## BT_3855 SusD homolog in Bacteroides thetaiotaomicron

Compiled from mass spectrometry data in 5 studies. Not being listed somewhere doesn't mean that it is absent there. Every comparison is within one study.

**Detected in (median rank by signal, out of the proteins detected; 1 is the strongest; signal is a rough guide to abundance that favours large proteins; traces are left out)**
* cultured cells  #700 of 1800 (2 studies, 510 to 900)

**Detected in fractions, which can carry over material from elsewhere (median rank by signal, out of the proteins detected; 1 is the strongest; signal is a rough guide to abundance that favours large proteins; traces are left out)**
* cultured cells, outer membrane vesicles  #92 of 760 (1 study)

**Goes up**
* yeast protein vs glucose as sole carbon source [Bacteroides thetaiotaomicron VPI-5482 cultures in minimal medium]: quantified only in Yeast protein (n=3)
* co-culture with Agathobacter rectalis vs mono-culture [Bacteroides thetaiotaomicron grown anaerobically in mGAM medium]: 1.9-fold (n=4)
* ppGpp0 in rokA deletion vs rokA deletion alone [whole cells of Bacteroides thetaiotaomicron VPI-5482]: 1.6-fold (n=5)

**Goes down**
* glucose-6-phosphate dehydrogenase (BT1221) deletion vs wild type [outer membrane vesicles from cultures of Bacteroides thetaiotaomicron VPI-5482]: 4.4-fold (n=5)
* rokA (glucokinase) deletion vs wild type [whole cells of Bacteroides thetaiotaomicron VPI-5482]: 2.2-fold (n=5)